PRK1 (Actin-regulating kinase PRK1), Saccharomyces cerevisiae

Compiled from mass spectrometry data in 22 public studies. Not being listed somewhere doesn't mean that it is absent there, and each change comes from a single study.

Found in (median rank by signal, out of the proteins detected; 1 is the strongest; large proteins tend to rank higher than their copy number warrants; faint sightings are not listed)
  cultured cells	rank 2000 of 3900 (16 studies, middle half 1600 to 2400)

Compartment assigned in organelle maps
  actin-associated	yeast cells

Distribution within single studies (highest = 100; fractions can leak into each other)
  fractions of cultured cells: 24,000 g pellet 100, 12,000 g pellet 81, 6,000 g pellet 74, 1,000 g pellet 65, down to cytosol 14

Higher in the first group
  ethanol vs glucose as carbon source, wild type [Saccharomyces cerevisiae cells]: 1.9× (n=4)

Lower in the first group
  Zeocin vs untreated, in wild-type cells [chromatin fraction of alpha-factor G1-arrested Saccharomyces cerevisiae cells]: 1.4× (n=3)

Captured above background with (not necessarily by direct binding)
  eGFP-Atg8 pull-down (wild-type Ede1) vs untagged control [anti-GFP pull-downs from rapamycin-treated Saccharomyces cerevisiae cells]: 7.1× (n=4)
  eGFP-Atg8 pull-down vs untagged control [anti-GFP pull-downs from rapamycin-treated Saccharomyces cerevisiae cells]: 2.5× (n=4)

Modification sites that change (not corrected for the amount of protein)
  S402 phosphorylation (P40494): starvation vs exponential growth [Saccharomyces cerevisiae BY4741 cells]: 5.1× higher (n=2)
  S507 phosphorylation (P40494): rapamycin for 1 h vs untreated, in npr1 deletion cells [Saccharomyces cerevisiae cells grown in synthetic dextrose complete medium]: 1.8× higher (n=3)
  S533 phosphorylation (P40494): nitrogen starvation vs exponential growth, wild type [Saccharomyces cerevisiae wild-type cells grown in synthetic dextrose complete medium]: 1.8× higher (n=6)
  S540 phosphorylation (P40494): nitrogen starvation vs exponential growth, wild type [Saccharomyces cerevisiae wild-type cells grown in synthetic dextrose complete medium]: 1.6× higher (n=6)
  S583 phosphorylation (P40494): rim15 deletion vs wild type, both treated with rapamycin for 1 h [Saccharomyces cerevisiae cells grown in synthetic dextrose complete medium]: 2.4× lower (n=3)
  S634 phosphorylation (P40494): nitrogen starvation vs exponential growth, wild type [Saccharomyces cerevisiae wild-type cells grown in synthetic dextrose complete medium]: 1.6× higher (n=6)
  S714 phosphorylation (P40494): nitrogen starvation vs exponential growth, wild type [Saccharomyces cerevisiae wild-type cells grown in synthetic dextrose complete medium]: 1.9× lower (n=6)
  T522 phosphorylation (P40494): starvation vs exponential growth [Saccharomyces cerevisiae BY4741 cells]: 5.8× higher (n=2)
  T537 phosphorylation (P40494): nitrogen starvation vs exponential growth, wild type [Saccharomyces cerevisiae wild-type cells grown in synthetic dextrose complete medium]: 2× higher (n=6)